**MPK4 (Mitogen-activated protein kinase 4) in Arabidopsis thaliana**

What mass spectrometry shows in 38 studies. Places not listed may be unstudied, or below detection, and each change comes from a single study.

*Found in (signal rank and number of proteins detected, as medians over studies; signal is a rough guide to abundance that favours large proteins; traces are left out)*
- leaf epidermis (Arabidopsis thaliana with Fusarium graminearum) — no. 540 of 3600 (1 study)
- leaf epidermis — no. 730 of 3700 (1 study)
- cell suspension culture — no. 1100 of 4800 (1 study)
- rosette — no. 1000 of 2500 (1 study)
- cultured cells — no. 1200 of 3500 (3 studies, 900 to 1700)
- seed — no. 2100 of 7800 (1 study)
- root — no. 1600 of 4700 (4 studies, 1100 to 2000)
- whole plant — no. 1700 of 4800 (4 studies, 1200 to 7000)
- shoot — no. 1700 of 4400 (3 studies, 1300 to 2100)
- mature pollen — no. 1600 of 3700 (1 study)
- seedling — no. 2000 of 4500 (12 studies, middle half 1600 to 2200)
- leaf — no. 2000 of 3200 (5 studies, 1100 to 2200)

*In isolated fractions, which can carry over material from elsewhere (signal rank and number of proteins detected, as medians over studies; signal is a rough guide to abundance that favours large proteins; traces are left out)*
- cell suspension culture, soluble fraction — no. 710 of 6000 (1 study)

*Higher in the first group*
- leaves of 28-day-old Arabidopsis thaliana plants; pNHP1 line vs wild type: 1.9-fold (n=3)
- leaves of 28-day-old Arabidopsis thaliana plants; pNHP2 line vs wild type: 2-fold (n=3)
- seeds of Arabidopsis thaliana accession Cvi-0 vs seeds of Arabidopsis thaliana accession Col-0; Cvi-0 vs Col-0, imbibed seeds, polysomal fraction: 2.1-fold (n=3)
- 12-day-old Arabidopsis thaliana seedlings; snap33-1 mutant vs wild type: 1.5-fold (n=3)
- whole Arabidopsis thaliana plants; var1-1 mutant vs wild type, under cold stress at 12 °C: 3.1-fold (n=3)

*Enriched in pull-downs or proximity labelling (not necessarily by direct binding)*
- streptavidin-enriched biotinylated proteins from aerial parts of estradiol-induced transgenic Arabidopsis thaliana plants; MKK1-TurboID pull-down vs TurboID alone: quantified only in MKK1-TurboID (n=3)
- streptavidin-enriched biotinylated proteins from aerial parts of estradiol-induced transgenic Arabidopsis thaliana plants; MKK2-TurboID pull-down vs TurboID alone: quantified only in MKK2-TurboID (n=3)
- anti-GFP pull-downs from Arabidopsis thaliana seedlings; GFP-FREE1 pull-down vs GFP alone: quantified only in GFP-FREE1 (n=3)

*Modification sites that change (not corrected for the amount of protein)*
- T201 and/or Y203 phosphorylation (Q39024): Arabidopsis thaliana suspension cell cultures; phosphate vs phosphate-starved: 15-fold higher (n=4)